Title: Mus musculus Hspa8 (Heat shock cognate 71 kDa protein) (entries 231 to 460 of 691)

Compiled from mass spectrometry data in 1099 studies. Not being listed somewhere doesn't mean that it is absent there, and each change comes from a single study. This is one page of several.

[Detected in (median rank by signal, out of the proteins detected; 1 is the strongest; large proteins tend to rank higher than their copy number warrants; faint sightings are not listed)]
mesangial cells — rank 25 of 3500 (1 study)
circle of Willis — rank 27 of 4000 (1 study)
nucleus pulposus — rank 28 of 4300 (1 study)
cardiac endothelial cells — rank 20 of 2100 (1 study)
gonadal white adipocytes — rank 38 of 7600 (1 study)
reprogrammed hepatocytes — rank 27 of 3800 (1 study)
kidney abscess (Mus musculus with Staphylococcus aureus) — rank 20 of 2100 (1 study)
lymph node fibroblastic reticular cells — rank 23 of 2800 (1 study)
pancreatic cancer cells — rank 37 of 7100 (1 study)
astrocytes — rank 36 of 6800 (2 studies, 29 to 44)
testis — rank 32 of 5200 (9 studies, middle half 23 to 44)
colon secretory progenitor cells — rank 15 of 1100 (1 study)
colon — rank 26 of 3300 (12 studies, middle half 22 to 38)
brainstem — rank 32 of 5000 (2 studies, 23 to 41)
Paneth cells (Mus musculus with Salmonella enterica) — rank 31 of 4600 (1 study)
back skin dermis — rank 20 of 1900 (1 study)
rod photoreceptors — rank 15 of 1100 (1 study)
dendritic cells — rank 11 of 560 (1 study)
naive CD4+ T cells — rank 28 of 3500 (4 studies, 9 to 45)
retina — rank 26 of 3100 (15 studies, middle half 20 to 32)
caudate putamen — rank 18 of 1500 (1 study)
macrophages — rank 35 of 5500 (2 studies, 33 to 37)
cochlea — rank 17 of 1300 (1 study)
colon tuft cells — rank 14 of 830 (1 study)
TtT/GF cells — rank 22 of 2000 (1 study)
blood myeloid cells — rank 39 of 6000 (1 study)
kidney (Mus musculus with Mouse kidney parvovirus) — rank 23 of 2100 (1 study)
lung neutrophils — rank 32 of 4000 (2 studies, 30 to 34)
sciatic nerve — rank 38 of 5500 (6 studies, 19 to 58)
medial prefrontal cortex — rank 25 of 2400 (1 study)
diaphragm — rank 40 of 6100 (1 study)
splenic red pulp macrophages — rank 41 of 6400 (1 study)
visceral adipose tissue — rank 41 of 6300 (2 studies, 27 to 55)
peritoneal macrophages — rank 43 of 6800 (1 study)
pancreatic beta cells — rank 28 of 2700 (2 studies, 13 to 42)
glomeruli — rank 55 of 9700 (1 study)
small intestine — rank 40 of 5200 (3 studies, 34 to 51)
Renca cells — rank 17 of 920 (1 study)
intestine — rank 44 of 6000 (4 studies, 17 to 100)
lung — rank 40 of 5000 (22 studies, middle half 26 to 50)
kidney cortex — rank 24 of 1800 (1 study)
bone marrow neutrophils — rank 36 of 3700 (4 studies, 8 to 54)
oocytes and preimplantation embryos — rank 30 of 2600 (1 study)
ear dermis — rank 26 of 2000 (1 study)
kidney glomerulus — rank 55 of 8800 (1 study)
γδT17 cells — rank 46 of 6100 (1 study)
kidney — rank 40 of 4600 (29 studies, middle half 31 to 70)
calvaria — rank 40 of 4600 (1 study)
splenic marginal zone B cells — rank 42 of 4900 (1 study)
bone marrow inflammatory monocytes — rank 49 of 6700 (1 study)
marginal zone B cells — rank 42 of 4900 (1 study)
podocytes — rank 44 of 5500 (2 studies, 27 to 62)
lens fiber cells — rank 29 of 2300 (1 study)
C2C12 myoblasts — rank 25 of 1700 (1 study)
large intestine — rank 52 of 7300 (1 study)
forebrain excitatory neurons — rank 42 of 4700 (1 study)
activated T cells — rank 31 of 2300 (1 study)
muscle — rank 39 of 3500 (3 studies, 38 to 58)
forepaw — rank 39 of 3500 (1 study)
lung endothelial cells — rank 20 of 900 (1 study)
rectus femoris muscle — rank 35 of 2700 (1 study)
aortic arch — rank 28 of 1700 (3 studies, 21 to 170)
bone marrow-derived macrophages (Mus musculus with Mycobacterium avium) — rank 32 of 2100 (1 study)
subcutaneous white adipose tissue — rank 54 of 6100 (3 studies, 44 to 60)
renal proximal tubule cells — rank 32 of 2000 (1 study)
cerebral microvessels — rank 34 of 2300 (1 study)
intestinal villus — rank 23 of 1000 (1 study)
stomach — rank 64 of 7700 (3 studies, 55 to 65)
alveolar type 2 cells — rank 45 of 3700 (1 study)
gonadal adipose tissue — rank 59 of 6400 (1 study)
subcutaneous adipose tissue — rank 59 of 6200 (2 studies, 58 to 60)
Hoxb8-derived neutrophils — rank 48 of 3900 (1 study)
aortic root — rank 38 of 2400 (1 study)
MC3T3 cells — rank 17 of 480 (1 study)
ileum — rank 31 of 1600 (3 studies, 29 to 51)
liver — rank 52 of 4300 (99 studies, middle half 36 to 76)
left atrium — rank 58 of 5300 (2 studies, 24 to 91)
intestinal crypt (Paneth cell-enriched) — rank 25 of 1000 (1 study)
right atrium — rank 59 of 5500 (2 studies, 33 to 85)
cortical GFP-negative cells — rank 50 of 3900 (2 studies, 21 to 79)
bone marrow stromal cells — rank 23 of 800 (1 study)
orthotopic ovarian tumor — rank 25 of 930 (1 study)
small intestine epithelium — rank 54 of 4200 (2 studies, 29 to 80)
thoracic aorta — rank 56 of 4400 (2 studies, 32 to 81)
bone marrow myeloid cells — rank 15 of 300 (1 study)
paw skin — rank 73 of 6900 (2 studies, 68 to 78)
femur — rank 54 of 3700 (2 studies, 21 to 86)
skeletal muscle endothelial cells — rank 25 of 810 (1 study)
aorta — rank 47 of 2800 (6 studies, 28 to 87)
J774A.1 macrophages — rank 9 of 98 (1 study)
skin — rank 47 of 2600 (4 studies, 40 to 110)
J774A.1 cells — rank 53 of 3200 (2 studies, 7 to 99)
liver-recruited macrophages — rank 64 of 4600 (1 study)
intestinal juice — rank 18 of 360 (1 study)
intestinal dendritic cells — rank 23 of 580 (1 study)
prostate — rank 56 of 3100 (2 studies, 54 to 57)
heart infarct border zone — rank 56 of 2900 (1 study)
intestinal smooth muscle — rank 33 of 960 (1 study)
Hepa 1-6 cells — rank 84 of 6100 (2 studies, 10 to 160)
ileum (Mus musculus with Schistosoma mansoni) — rank 36 of 1100 (1 study)
trachea — rank 40 of 1300 (1 study)
left ventricle — rank 78 of 4700 (6 studies, 43 to 120)
right ventricle — rank 79 of 4800 (4 studies, 51 to 120)
type II pneumocytes — rank 46 of 1600 (1 study)
skeletal muscle — rank 64 of 3000 (18 studies, middle half 42 to 84)
myeloid-derived suppressor cells — rank 22 of 340 (1 study)
superior mesenteric artery — rank 59 of 2400 (1 study)
brain interstitial fluid — rank 27 of 510 (1 study)
heart endothelial cells — rank 35 of 820 (1 study)
quadriceps muscle — rank 70 of 3100 (3 studies, 35 to 160)
hepatocytes — rank 76 of 3600 (6 studies, 31 to 150)
gastrocnemius muscle — rank 61 of 2300 (8 studies, middle half 57 to 73)
periodontal ligament — rank 29 of 500 (1 study)
tibialis anterior muscle — rank 57 of 1900 (4 studies, 47 to 73)
adipose tissue — rank 100 of 6500 (1 study)
triceps brachii muscle — rank 59 of 2000 (1 study)
primary hepatocytes — rank 94 of 4900 (2 studies, 61 to 130)
soleus muscle — rank 72 of 2700 (9 studies, middle half 63 to 78)
synovial fluid — rank 61 of 2000 (1 study)
flexor digitorum brevis muscle — rank 58 of 1700 (1 study)
heart left ventricle — rank 72 of 2500 (8 studies, middle half 46 to 86)
bronchoalveolar lavage fluid — rank 47 of 1100 (3 studies, 47 to 150)
carotid artery — rank 25 of 300 (1 study)
extensor digitorum longus muscle — rank 87 of 3400 (2 studies, 47 to 130)
brown adipose tissue — rank 92 of 3800 (12 studies, middle half 71 to 110)
heart — rank 86 of 3300 (40 studies, middle half 64 to 120)
muscle-tendon junction — rank 90 of 3400 (1 study)
lacrimal gland — rank 60 of 1500 (1 study)
kidney tubules — rank 130 of 6100 (2 studies, 21 to 240)
middle cerebral artery — rank 56 of 1100 (1 study)
small mesenteric artery — rank 60 of 1100 (1 study)
cornea — rank 58 of 1000 (2 studies, 33 to 83)
humerus — rank 32 of 240 (1 study)
tendon — rank 98 of 2300 (3 studies, 52 to 110)
skeletal muscle fibers — rank 86 of 1500 (3 studies, 81 to 120)
sperm — rank 160 of 4200 (3 studies, 73 to 480)
saliva — rank 130 of 2700 (1 study)
pancreas — rank 130 of 2700 (5 studies, 78 to 220)
bloodstream-form parasites (Trypanosoma brucei brucei with Mus musculus) — rank 180 of 5300 (1 study)
intestinal crypts — rank 160 of 3800 (2 studies, 28 to 290)
cardiomyocytes — rank 110 of 1600 (4 studies, 78 to 140)
J774A.1 cells (Mus musculus with Mycobacterium smegmatis) — rank 60 of 430 (1 study)
gonadal white adipose tissue — rank 95 of 1000 (1 study)
cornea (Mus musculus with Homo sapiens) — rank 86 of 830 (1 study)
amniotic fluid — rank 70 of 530 (1 study)
colon contents — rank 14 of 21 (1 study)
tear fluid — rank 150 of 1300 (2 studies, 77 to 220)
urinary catheter (Mus musculus with Enterococcus faecalis) — rank 53 of 140 (1 study)
blood plasma (Mus musculus with Candida albicans) — rank 110 of 450 (1 study)
urine — rank 130 of 580 (5 studies, 100 to 180)
plantaris muscle — rank 98 of 300 (1 study)
ascites — rank 230 of 1500 (2 studies, 180 to 280)
efferent mesenteric lymph — rank 130 of 350 (1 study)
cerebrospinal fluid — rank 260 of 1100 (7 studies, 150 to 460)
blood serum — rank 240 of 840 (3 studies, 66 to 300)
blood plasma — rank 250 of 760 (13 studies, middle half 220 to 300)
cecal contents (microbial community with Mus musculus) — rank 460 of 1800 (1 study)
afferent mesenteric lymph — rank 220 of 330 (1 study)
feces — rank 460 of 990 (1 study)
mammary xenograft tumor (Homo sapiens with Mus musculus) — rank 3300 of 8100 (1 study)
hippocampal graft (Homo sapiens with Mus musculus) — rank 4800 of 7600 (1 study)

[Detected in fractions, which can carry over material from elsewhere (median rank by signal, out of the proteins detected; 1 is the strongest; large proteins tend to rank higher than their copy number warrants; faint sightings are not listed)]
B16-F1 cells, extracellular vesicles — rank 1 of 1500 (1 study)
embryonic stem cells, ribosome pellet — rank 1 of 730 (1 study)
small intestinal epithelial cells, cytosol — rank 3 of 4900 (1 study)
MH-S cells, extracellular vesicles — rank 3 of 4300 (1 study)
B16-F1R2 cells, extracellular vesicles — rank 2 of 1500 (1 study)
MIN6 cells, culture medium — rank 2 of 1100 (1 study)
cytotoxic T cells, culture medium — rank 2 of 1000 (1 study)
small intestine, extracellular vesicles — rank 2 of 900 (1 study)
Renca cells, extracellular vesicles — rank 2 of 840 (1 study)
embryonic stem cells, cytosol — rank 4 of 3300 (1 study)
mesothelial cells, cytosol — rank 5 of 4200 (1 study)
B16-F10 cells, extracellular vesicles — rank 3 of 1400 (2 studies, 1 to 5)
RAW264.7 osteoclast-like cells, extracellular vesicles — rank 2 of 610 (1 study)
E0771 LM2 cells, plasma membrane — rank 5 of 3300 (1 study)
MC38 cells, culture medium — rank 4 of 1800 (1 study)
bone marrow, cytoplasm — rank 9 of 7300 (1 study)
cytotoxic T cells, extracellular vesicles — rank 4 of 1100 (2 studies, 3 to 4)
pancreas, soluble fraction — rank 7 of 4000 (1 study)
Neuro-2a cells, soluble fraction — rank 4 of 1300 (1 study)
C2C12 cells, cytoplasm — rank 10 of 6900 (1 study)
brain, synaptoneurosomes — rank 8 of 4300 (1 study)
hepatic stellate cells, cytosol — rank 7 of 3100 (1 study)
HCA1 hepatocellular carcinoma cells, extracellular vesicles — rank 3 of 560 (1 study)
thymus, ribosomes — rank 2 of 230 (1 study)
pancreatic cancer cells, culture medium — rank 7 of 2800 (1 study)
liver, nucleus — rank 7 of 2800 (1 study)
induced regulatory T cells, cell surface — rank 7 of 2400 (1 study)
small intestinal epithelial cells, membranes — rank 12 of 6400 (1 study)
RAW264.7 cells, phagosomes — rank 8 of 2800 (1 study)
GT1-7 cells, mitochondria — rank 9 of 3400 (1 study)
primary myoblasts, cytoplasm — rank 10 of 3800 (1 study)
brain, ribosomes — rank 3 of 340 (1 study)
Tm1 cells, culture medium — rank 5 of 940 (1 study)
astrocytes, culture medium — rank 10 of 3400 (1 study)
Melan-a cells, culture medium — rank 5 of 850 (1 study)
bone marrow, membranes — rank 17 of 8500 (1 study)
mesothelial cells, membranes — rank 15 of 6000 (1 study)
C2C12 myotubes, culture medium — rank 7 of 1200 (1 study)
stem cells, chromatin — rank 14 of 4300 (1 study)
bone marrow c-Kit+ cells, culture medium — rank 7 of 1000 (1 study)
hepatocytes, culture medium — rank 8 of 1400 (1 study)
B16-F10 cells, protein aggregates — rank 8 of 1400 (1 study)
frontal cortex, synaptosomes — rank 12 of 3000 (1 study)
GT1-7 cells, light organelle pellet — rank 13 of 3500 (1 study)
epiblast stem cells, chromatin — rank 14 of 4000 (1 study)
kidney, ribosomes — rank 4 of 310 (1 study)
embryonic stem cells, nucleus — rank 15 of 4200 (3 studies, 12 to 25)
T-cell blasts, exosomes — rank 13 of 3100 (1 study)
4T1 cells, microvesicles — rank 5 of 460 (1 study)
J774 macrophages, light membranes — rank 13 of 3100 (1 study)
brain microvessels, microvascular fragments — rank 23 of 9100 (1 study)
liver, ribosomes — rank 4 of 280 (1 study)
4T1 cells, big extracellular vesicles — rank 6 of 620 (1 study)
testis, 80S ribosomes — rank 9 of 1400 (1 study)
Melan-A cells, extracellular vesicles — rank 7 of 830 (1 study)
cerebral cortex, synaptoneurosomes — rank 18 of 5500 (2 studies, 17 to 19)
embryonic stem cells, nuclear extract — rank 14 of 3200 (2 studies, 8 to 20)
embryonic fibroblasts, membranes — rank 15 of 3700 (1 study)
embryonic fibroblasts, cytoplasm — rank 11 of 2000 (1 study)
brain, nucleus — rank 14 of 3100 (1 study)
cortical cultures, culture medium (Mus musculus with Human alphaherpesvirus 1) — rank 13 of 2600 (1 study)
hippocampus, cytosol — rank 24 of 7800 (1 study)
cerebral cortex, cytosol — rank 25 of 8200 (1 study)
lung, nuclear extract — rank 25 of 7400 (1 study)
TKE2 cells, extracellular vesicles — rank 10 of 1200 (1 study)
early differentiated embryonic stem cells, chromatin — rank 19 of 4200 (1 study)
striatum synaptosomes, synaptosomes — rank 15 of 2500 (1 study)
spleen macrophages, culture medium — rank 5 of 280 (1 study)
RAW264.7 cells, culture medium — rank 8 of 680 (1 study)